Arabinose 5-phosphate

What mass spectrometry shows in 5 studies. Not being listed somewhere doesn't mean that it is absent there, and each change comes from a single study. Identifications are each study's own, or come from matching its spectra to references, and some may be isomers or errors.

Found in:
liver (Mus musculus)	2 studies
blood plasma (Mus musculus)	1 study
heart (Mus musculus)	1 study
kidney (Mus musculus)	1 study
lung (Mus musculus)	1 study
skeletal muscle (Mus musculus)	1 study
spleen (Mus musculus)	1 study
cultured cells (Streptococcus gordonii)	1 study
cultured cells (Streptococcus mutans)	1 study
cultured cells (Streptococcus oralis)	1 study

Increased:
ccpA mutant vs wild type, 3 h — Staphylococcus aureus UAMS-1 cells grown in TSB with 14 mM glucose — 1.7-fold (n=3)

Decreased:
CDAHFD for 12 weeks vs standard chow diet — liver of adult male C57BL/6J mice — 2-fold (n=6)